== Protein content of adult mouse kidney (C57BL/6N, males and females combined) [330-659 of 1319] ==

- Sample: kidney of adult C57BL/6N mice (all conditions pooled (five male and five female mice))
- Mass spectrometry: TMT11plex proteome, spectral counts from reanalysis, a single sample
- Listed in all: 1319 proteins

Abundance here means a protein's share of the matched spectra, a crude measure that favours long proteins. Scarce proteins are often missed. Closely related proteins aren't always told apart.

Glycerol-3-phosphate dehydrogenase, mitochondrial (Gpd2): 890 ppm; Branched-chain-amino-acid aminotransferase, mitochondrial (Bcat2): 890 ppm; 3-hydroxyacyl-CoA dehydrogenase type-2 (Hsd17b10): 890 ppm; Small ribosomal subunit protein eS7 (Rps7): 890 ppm; Acetyl-CoA acetyltransferase, cytosolic (Acat2): 890 ppm; Glutathione S-transferase kappa 1 (Gstk1): 890 ppm; Adenylate kinase 4, mitochondrial (Ak4): 890 ppm; Calnexin (Canx): 890 ppm; Prohibitin-2 (Phb2): 890 ppm.
T-complex protein 1 subunit gamma (Cct3): 890 ppm; Alpha-actinin-4 (Actn4): 890 ppm; Protein S100-G (S100g): 890 ppm; ATP-binding cassette sub-family D member 3 (Abcd3): 840 ppm; Alpha-2-macroglobulin receptor-associated protein (Lrpap1): 840 ppm; Elongation factor 1-gamma (Eef1g): 840 ppm; Small ribosomal subunit protein eS1 (Rps3a): 840 ppm; Isochorismatase domain-containing protein 2A (Isoc2a): 840 ppm; Pyridoxal kinase (Pdxk): 840 ppm.
Dipeptidase 1 (Dpep1): 840 ppm; Small ribosomal subunit protein eS4 (Rps4x): 840 ppm; Annexin A4 (Anxa4): 840 ppm; Heat shock 70 kDa protein 1A (Hspa1a): 840 ppm; UDP-glucose 6-dehydrogenase (Ugdh): 840 ppm; Dolichyl-diphosphooligosaccharide--protein glycosyltransferase subunit 1 (Rpn1): 840 ppm; Acyl-protein thioesterase 1 (Lypla1): 840 ppm; Inositol oxygenase (Miox): 840 ppm; Cadherin-16 (Cdh16): 840 ppm.
Rho GDP-dissociation inhibitor 1 (Arhgdia): 840 ppm; N(G),N(G)-dimethylarginine dimethylaminohydrolase 1 (Ddah1): 840 ppm; AP-2 complex subunit alpha-2 (Ap2a2): 840 ppm; Actin-related protein 3 (Actr3): 840 ppm; Isocitrate dehydrogenase [NAD] subunit gamma 1, mitochondrial (Idh3g): 800 ppm; Cytochrome c1, heme protein, mitochondrial (Cyc1): 800 ppm; Catenin alpha-1 (Ctnna1): 800 ppm; Bifunctional phosphoribosylaminoimidazole carboxylase/phosphoribosylaminoimidazole succinocarboxamide synthetase (Paics): 800 ppm; Protein disulfide-isomerase A4 (Pdia4): 800 ppm.
UTP--glucose-1-phosphate uridylyltransferase (Ugp2): 800 ppm; Annexin A7 (Anxa7): 800 ppm; Chloride intracellular channel protein 1 (Clic1): 800 ppm; Ras-related protein Rab-14 (Rab14): 800 ppm; Plastin-3 (Pls3): 800 ppm; Chloride intracellular channel protein 4 (Clic4): 800 ppm; Coactosin-like protein (Cotl1): 800 ppm; Coatomer subunit alpha (Copa): 800 ppm; Destrin (Dstn): 800 ppm.
Integrin beta-1 (Itgb1): 800 ppm; Dehydrogenase/reductase SDR family member 4 (Dhrs4): 800 ppm; Leukotriene A-4 hydrolase (Lta4h): 800 ppm; Carnitine O-acetyltransferase (Crat): 800 ppm; Isobutyryl-CoA dehydrogenase, mitochondrial (Acad8): 800 ppm; Eukaryotic initiation factor 4A-I (Eif4a1): 800 ppm; NADH dehydrogenase [ubiquinone] iron-sulfur protein 3, mitochondrial (Ndufs3): 800 ppm; Cytochrome c oxidase subunit 5A, mitochondrial (Cox5a): 800 ppm; Nicotinamide phosphoribosyltransferase (Nampt): 800 ppm.
Persulfide dioxygenase ETHE1, mitochondrial (Ethe1): 800 ppm; Phosphoglycerate mutase 2 (Pgam2): 800 ppm; NADPH-dependent 3-keto-steroid reductase Hsd3b4 (Hsd3b4): 800 ppm; Large ribosomal subunit protein eL6 (Rpl6): 800 ppm; Hydroxylysine kinase (Hykk): 800 ppm; Basement membrane-specific heparan sulfate proteoglycan core protein (Hspg2): 800 ppm; Oxaloacetate tautomerase Fahd2a, mitochondrial (Fahd2a): 800 ppm; ADP/ATP translocase 1 (Slc25a4): 800 ppm; Vacuolar protein sorting-associated protein 35 (Vps35): 750 ppm.
Glyoxalase domain-containing protein 4 (Glod4): 750 ppm; T-complex protein 1 subunit delta (Cct4): 750 ppm; Small ribosomal subunit protein RACK1 (Rack1): 750 ppm; Plastin-1 (Pls1): 750 ppm; Gelsolin (Gsn): 750 ppm; Ribonuclease inhibitor (Rnh1): 750 ppm; Non-selective voltage-gated ion channel VDAC2 (Vdac2): 750 ppm; Creatine kinase U-type, mitochondrial (Ckmt1): 750 ppm; Large ribosomal subunit protein uL3 (Rpl3): 750 ppm.
Galactose mutarotase (Galm): 750 ppm; Ectonucleoside triphosphate diphosphohydrolase 5 (Entpd5): 750 ppm; Mitochondrial 2-oxoglutarate/malate carrier protein (Slc25a11): 750 ppm; Hydroxyacid-oxoacid transhydrogenase, mitochondrial (Adhfe1): 750 ppm; Annexin A11 (Anxa11): 750 ppm; Thiosulfate sulfurtransferase (Tst): 750 ppm; Cytochrome c oxidase subunit 5B, mitochondrial (Cox5b): 750 ppm; Small ribosomal subunit protein uS2 (Rpsa): 750 ppm; Glutamate--cysteine ligase catalytic subunit (Gclc): 750 ppm.
14-3-3 protein gamma (Ywhag): 750 ppm; Large ribosomal subunit protein eL8 (Rpl7a): 750 ppm; Kynurenine--oxoglutarate transaminase 3 (Kyat3): 750 ppm; UDP-N-acetylhexosamine pyrophosphorylase-like protein 1 (Uap1l1): 750 ppm; Thioredoxin-dependent peroxide reductase, mitochondrial (Prdx3): 750 ppm; Omega-amidase NIT2 (Nit2): 750 ppm; Scaffold protein ILK (Ilk): 750 ppm; Ras GTPase-activating-like protein IQGAP1 (Iqgap1): 750 ppm; Sepiapterin reductase (Spr): 750 ppm.
3-hydroxyanthranilate 3,4-dioxygenase (Haao): 750 ppm; Cytochrome c oxidase subunit 6B1 (Cox6b1): 750 ppm; Apolipoprotein A-I (Apoa1): 700 ppm; Mitochondrial amidoxime reducing component 2 (Mtarc2): 700 ppm; Hypoxia up-regulated protein 1 (Hyou1): 700 ppm; CDGSH iron-sulfur domain-containing protein 1 (Cisd1): 700 ppm; ATP synthase F(0) complex subunit g, mitochondrial (Atp5mg): 700 ppm; Cell division control protein 42 homolog (Cdc42): 700 ppm; Xylulose kinase (Xylb): 700 ppm.
Tropomyosin alpha-4 chain (Tpm4): 700 ppm; Protein NipSnap homolog 1 (Nipsnap1): 700 ppm; Adenosine 5'-monophosphoramidase HINT1 (Hint1): 700 ppm; ATP synthase F(0) complex subunit e, mitochondrial (Atp5me): 700 ppm; Acyl-coenzyme A thioesterase 9, mitochondrial (Acot9): 700 ppm; Thioredoxin (Txn): 700 ppm; Alpha-1-antitrypsin 1-4 (Serpina1d): 700 ppm; Cytochrome c, somatic (Cycs): 700 ppm; Aspartate--tRNA ligase, cytoplasmic (Dars1): 700 ppm.
Ras-related protein Rap-1b (Rap1b): 700 ppm; Nucleolin (Ncl): 700 ppm; EH domain-containing protein 4 (Ehd4): 700 ppm; Mitochondrial peptide methionine sulfoxide reductase (Msra): 700 ppm; Serine/threonine-protein phosphatase PP1-beta catalytic subunit (Ppp1cb): 700 ppm; Unconventional myosin-VI (Myo6): 700 ppm; Transgelin (Tagln): 700 ppm; Glutathione S-transferase theta-2 (Gstt2): 700 ppm; Beta-enolase (Eno3): 700 ppm.
Mitochondrial dicarboxylate carrier (Slc25a10): 700 ppm; Aldehyde dehydrogenase family 3 member A2 (Aldh3a2): 700 ppm; Threonine synthase-like 2 (Thnsl2): 700 ppm; Cytochrome b-c1 complex subunit 7 (Uqcrb): 700 ppm; T-complex protein 1 subunit alpha (Tcp1): 660 ppm; 26S proteasome regulatory subunit 6A (Psmc3): 660 ppm; Elongation factor 1-delta (Eef1d): 660 ppm; V-type proton ATPase 116 kDa subunit a 4 (Atp6v0a4): 660 ppm; Glutathione S-transferase A3 (Gsta3): 660 ppm.
Cathepsin D (Ctsd): 660 ppm; Glutathione S-transferase theta-1 (Gstt1): 660 ppm; Large ribosomal subunit protein uL2 (Rpl8): 660 ppm; Serine--tRNA ligase, cytoplasmic (Sars1): 660 ppm; Ubiquitin carboxyl-terminal hydrolase 5 (Usp5): 660 ppm; Acyl-coenzyme A thioesterase 13 (Acot13): 660 ppm; Protein kinase C and casein kinase substrate in neurons protein 2 (Pacsin2): 660 ppm; Creatine kinase B-type (Ckb): 660 ppm; Enoyl-CoA delta isomerase 3, peroxisomal (Eci3): 660 ppm.
Deaminated glutathione amidase (Nit1): 660 ppm; Glutathione S-transferase Mu 2 (Gstm2): 660 ppm; 26S proteasome regulatory subunit 8 (Psmc5): 660 ppm; Glutathione S-transferase P 1 (Gstp1): 660 ppm; Fermitin family homolog 2 (Fermt2): 660 ppm; Pyridoxal phosphate homeostasis protein (Plpbp): 660 ppm; Cytochrome P450 2J5 (Cyp2j5): 660 ppm; Cytochrome c oxidase subunit 2 (Mtco2): 660 ppm; Transforming protein RhoA (Rhoa): 660 ppm.
Dehydrogenase/reductase SDR family member 6 (Bdh2): 660 ppm; Pancreatic alpha-amylase 2a5 (Amy2a5): 660 ppm; Cytochrome b-c1 complex subunit Rieske, mitochondrial (Uqcrfs1): 660 ppm; 14-3-3 protein theta (Ywhaq): 660 ppm; D-amino-acid oxidase (Dao): 660 ppm; Dynamin-1-like protein (Dnm1l): 660 ppm; Complex I assembly factor ACAD9, mitochondrial (Acad9): 660 ppm; AP-1 complex subunit beta-1 (Ap1b1): 660 ppm; Neutral cholesterol ester hydrolase 1 (Nceh1): 610 ppm.
Cytochrome c oxidase subunit 4 isoform 1, mitochondrial (Cox4i1): 610 ppm; ATP-dependent RNA helicase DDX3X (Ddx3x): 610 ppm; Profilin-1 (Pfn1): 610 ppm; Thioredoxin reductase 1, cytoplasmic (Txnrd1): 610 ppm; Hsc70-interacting protein (St13): 610 ppm; Guanine nucleotide-binding protein G(i) subunit alpha-2 (Gnai2): 610 ppm; Staphylococcal nuclease domain-containing protein 1 (Snd1): 610 ppm; Acyl-coenzyme A thioesterase 2, mitochondrial (Acot2): 610 ppm; Aminoacylase-1 (Acy1): 610 ppm.
Biliverdin reductase A (Blvra): 610 ppm; Ubiquitin-conjugating enzyme E2 N (Ube2n): 610 ppm; Small ribosomal subunit protein uS4 (Rps9): 610 ppm; Spliceosome RNA helicase Ddx39b (Ddx39b): 610 ppm; FGGY carbohydrate kinase domain-containing protein (Fggy): 610 ppm; Presequence protease, mitochondrial (Pitrm1): 610 ppm; Thiopurine S-methyltransferase (Tpmt): 610 ppm; V-type proton ATPase subunit D (Atp6v1d): 610 ppm; Dimethylaniline monooxygenase [N-oxide-forming] 2 (Fmo2): 610 ppm.
Alpha-crystallin A chain (Cryaa): 610 ppm; Actin, aortic smooth muscle (Acta2): 610 ppm; Importin subunit beta-1 (Kpnb1): 610 ppm; Alkaline phosphatase, tissue-nonspecific isozyme (Alpl): 610 ppm; Catechol O-methyltransferase (Comt): 610 ppm; 11-beta-hydroxysteroid dehydrogenase type 2 (Hsd11b2): 610 ppm; Cathepsin B (Ctsb): 610 ppm; Phenazine biosynthesis-like domain-containing protein 2 (Pbld2): 610 ppm; UMP-CMP kinase (Cmpk1): 610 ppm.
Acetyl-coenzyme A synthetase, cytoplasmic (Acss2): 610 ppm; Protein NipSnap homolog 2 (Nipsnap2): 610 ppm; Mitochondrial pyruvate carrier 2 (Mpc2): 610 ppm; Enoyl-[acyl-carrier-protein] reductase, mitochondrial (Mecr): 610 ppm; Lysophospholipase-like protein 1 (Lyplal1): 610 ppm; Heterogeneous nuclear ribonucleoproteins A2/B1 (Hnrnpa2b1): 610 ppm; Delta-aminolevulinic acid dehydratase (Alad): 610 ppm; Serine hydroxymethyltransferase, cytosolic (Shmt1): 610 ppm; Purine nucleoside phosphorylase (Pnp): 610 ppm.
Ras-related protein Rab-7a (Rab7a): 610 ppm; Heterogeneous nuclear ribonucleoprotein Q (Syncrip): 610 ppm; Small ribosomal subunit protein eS6 (Rps6): 610 ppm; Nucleophosmin (Npm1): 610 ppm; Dihydropteridine reductase (Qdpr): 610 ppm; Polypyrimidine tract-binding protein 1 (Ptbp1): 610 ppm; NADH dehydrogenase [ubiquinone] 1 alpha subcomplex subunit 8 (Ndufa8): 610 ppm; Sideroflexin-1 (Sfxn1): 560 ppm; F-box only protein 50 (Nccrp1): 560 ppm.
ATP synthase F(0) complex subunit f, mitochondrial (Atp5mf): 560 ppm; Prostaglandin E synthase 2 (Ptges2): 560 ppm; Methylglutaconyl-CoA hydratase, mitochondrial (Auh): 560 ppm; Glutathione S-transferase A4 (Gsta4): 560 ppm; Ras suppressor protein 1 (Rsu1): 560 ppm; Cytochrome c oxidase subunit 6C (Cox6c): 560 ppm; Prostaglandin reductase 2 (Ptgr2): 560 ppm; Heterogeneous nuclear ribonucleoprotein F (Hnrnpf): 560 ppm; 6-phosphogluconolactonase (Pgls): 560 ppm.
Small ribosomal subunit protein eS19 (Rps19): 560 ppm; 55 kDa erythrocyte membrane protein (Mpp1): 560 ppm; Tubulin beta-2A chain (Tubb2a): 560 ppm; 2-amino-3-ketobutyrate coenzyme A ligase, mitochondrial (Gcat): 560 ppm; Small ribosomal subunit protein uS15 (Rps13): 560 ppm; Oxygen-dependent coproporphyrinogen-III oxidase, mitochondrial (Cpox): 560 ppm; 2-oxoadipate dehydrogenase complex component E1 (Dhtkd1): 560 ppm; Small ribosomal subunit protein uS9 (Rps16): 560 ppm; Protein disulfide-isomerase A6 (Pdia6): 560 ppm.
Adenylate kinase isoenzyme 1 (Ak1): 560 ppm; Proteasome subunit alpha type-1 (Psma1): 560 ppm; Glutathione S-transferase theta-3 (Gstt3): 560 ppm; Carboxymethylenebutenolidase homolog (Cmbl): 560 ppm; Large ribosomal subunit protein uL18 (Rpl5): 560 ppm; Angiotensin-converting enzyme (Ace): 560 ppm; Cullin-associated NEDD8-dissociated protein 1 (Cand1): 560 ppm; Adenosine kinase (Adk): 560 ppm; T-complex protein 1 subunit eta (Cct7): 560 ppm.
Sulfite oxidase, mitochondrial (Suox): 560 ppm; Dynamin-2 (Dnm2): 560 ppm; Poly(rC)-binding protein 1 (Pcbp1): 560 ppm; Heterogeneous nuclear ribonucleoprotein D0 (Hnrnpd): 520 ppm; ATP-dependent (S)-NAD(P)H-hydrate dehydratase (Naxd): 520 ppm; Ras-related protein Rab-11B (Rab11b): 520 ppm; Enoyl-CoA hydratase domain-containing protein 2, mitochondrial (Echdc2): 520 ppm; Bifunctional glutamate/proline--tRNA ligase (Eprs1): 520 ppm; L-xylulose reductase (Dcxr): 520 ppm.
Proteasome activator complex subunit 1 (Psme1): 520 ppm; Mitochondrial import inner membrane translocase subunit TIM44 (Timm44): 520 ppm; Major urinary protein 11 (Mup11): 520 ppm; Calmodulin-1 (Calm1): 520 ppm; Tensin-1 (Tns1): 520 ppm; Peptidyl-prolyl cis-trans isomerase FKBP4 (Fkbp4): 520 ppm; 2-oxoisovalerate dehydrogenase subunit alpha, mitochondrial (Bckdha): 520 ppm; Glucosamine-6-phosphate deaminase 1 (Gnpda1): 520 ppm; Ras-related C3 botulinum toxin substrate 1 (Rac1): 520 ppm.
Alpha-crystallin B chain (Cryab): 520 ppm; Heat shock protein 105 kDa (Hsph1): 520 ppm; Ras-related protein Rab-1B (Rab1b): 520 ppm; Cytochrome b-c1 complex subunit 8 (Uqcrq): 520 ppm; Dihydrofolate reductase (Dhfr): 520 ppm; Small ribosomal subunit protein uS13 (Rps18): 520 ppm; Succinyl-CoA:glutarate CoA-transferase (Sugct): 520 ppm; Cystathionine beta-synthase (Cbs): 520 ppm; Large ribosomal subunit protein uL22 (Rpl17): 520 ppm.
Cytidine deaminase (Cda): 520 ppm; Glutaminase kidney isoform, mitochondrial (Gls): 520 ppm; Aspartoacylase (Aspa): 520 ppm; Septin-7 (Septin7): 520 ppm; Small ribosomal subunit protein eS10 (Rps10): 520 ppm; Inorganic pyrophosphatase (Ppa1): 520 ppm; Coatomer subunit gamma-1 (Copg1): 520 ppm; Lactoylglutathione lyase (Glo1): 520 ppm; Unconventional myosin-Ic (Myo1c): 520 ppm.
Nucleoside diphosphate kinase A (Nme1): 520 ppm; ATPase inhibitor, mitochondrial (Atp5if1): 520 ppm; Pregnancy zone protein (Pzp): 520 ppm; Small ribosomal subunit protein uS17 (Rps11): 470 ppm; Large ribosomal subunit protein eL13 (Rpl13): 470 ppm; Glutathione S-transferase Mu 5 (Gstm5): 470 ppm; Hydroxysteroid dehydrogenase-like protein 2 (Hsdl2): 470 ppm; TAR DNA-binding protein 43 (Tardbp): 470 ppm; Talin-2 (Tln2): 470 ppm.
Lysosome-associated membrane glycoprotein 2 (Lamp2): 470 ppm; Ras-related protein Rab-2A (Rab2a): 470 ppm; Glutathione S-transferase omega-1 (Gsto1): 470 ppm; NADH dehydrogenase [ubiquinone] iron-sulfur protein 8, mitochondrial (Ndufs8): 470 ppm; Rab GDP dissociation inhibitor alpha (Gdi1): 470 ppm; Adenylosuccinate lyase (Adsl): 470 ppm; T-complex protein 1 subunit theta (Cct8): 470 ppm; Proteasome subunit alpha type-4 (Psma4): 470 ppm; aldose reductase (Akr1b10): 470 ppm.
Programmed cell death 6-interacting protein (Pdcd6ip): 470 ppm; Disabled homolog 2 (Dab2): 470 ppm; GrpE protein homolog 1, mitochondrial (Grpel1): 470 ppm; Small ribosomal subunit protein uS7 (Rps5): 470 ppm; Ganglioside GM2 activator (Gm2a): 470 ppm; Electrogenic aspartate/glutamate antiporter SLC25A12, mitochondrial (Slc25a12): 470 ppm; NADH dehydrogenase [ubiquinone] 1 alpha subcomplex subunit 5 (Ndufa5): 470 ppm; Tetratricopeptide repeat protein 38 (Ttc38): 470 ppm; Eukaryotic translation initiation factor 5A-1 (Eif5a): 470 ppm.
Proteasome subunit alpha type-7 (Psma7): 470 ppm; Malectin (Mlec): 470 ppm; Acidic leucine-rich nuclear phosphoprotein 32 family member A (Anp32a): 470 ppm; Scinderin (Scin): 470 ppm; Peptidyl-prolyl cis-trans isomerase B (Ppib): 470 ppm; Alkyldihydroxyacetonephosphate synthase, peroxisomal (Agps): 470 ppm; GDH/6PGL endoplasmic bifunctional protein (H6pd): 470 ppm; Large ribosomal subunit protein uL10 (Rplp0): 470 ppm; Dipeptidyl peptidase 4 (Dpp4): 470 ppm.
Cytochrome b5 (Cyb5a): 470 ppm; Protein S100-A11 (S100a11): 470 ppm; Estradiol 17-beta-dehydrogenase 11 (Hsd17b11): 470 ppm; Ras-related protein Rab-5C (Rab5c): 470 ppm; Adenosine 5'-monophosphoramidase HINT2 (Hint2): 470 ppm; Peroxiredoxin-like 2A (Prxl2a): 470 ppm; UbiE1 (Tmt1a): 470 ppm; Phenazine biosynthesis-like domain-containing protein 1 (Pbld1): 470 ppm; Dehydrogenase/reductase SDR family member 1 (Dhrs1): 470 ppm.
Tubulin alpha-4A chain (Tuba4a): 470 ppm; Large ribosomal subunit protein eL19 (Rpl19): 470 ppm; Small ribosomal subunit protein eS8 (Rps8): 470 ppm; 3-mercaptopyruvate sulfurtransferase (Mpst): 470 ppm; Alpha-parvin (Parva): 470 ppm; Bleomycin hydrolase (Blmh): 470 ppm; RNA transcription, translation and transport factor protein (RTRAF): 470 ppm; Beta-crystallin B2 (Crybb2): 470 ppm; Alpha-centractin (Actr1a): 470 ppm.
Lysozyme C-2 (Lyz2): 470 ppm; V-type proton ATPase subunit B, kidney isoform (Atp6v1b1): 470 ppm; Large ribosomal subunit protein uL16 (Rpl10): 470 ppm; 26S proteasome non-ATPase regulatory subunit 3 (Psmd3): 420 ppm; Basigin (Bsg): 420 ppm; Hydroxyacylglutathione hydrolase, mitochondrial (Hagh): 420 ppm; Lysosomal protective protein (Ctsa): 420 ppm; Ubiquinone biosynthesis protein COQ9, mitochondrial (Coq9): 420 ppm; Sulfotransferase 1C2 (Sult1c2): 420 ppm.
Cytochrome c oxidase subunit NDUFA4 (Ndufa4): 420 ppm; NAD(P)H oxidoreductase RTN4IP1, mitochondrial (Rtn4ip1): 420 ppm; Mitochondrial fission 1 protein (Fis1): 420 ppm; Putative adenosylhomocysteinase 3 (Ahcyl2): 420 ppm; Large ribosomal subunit protein eL32 (Rpl32): 420 ppm; 2-amino-3-carboxymuconate-6-semialdehyde decarboxylase (Acmsd): 420 ppm.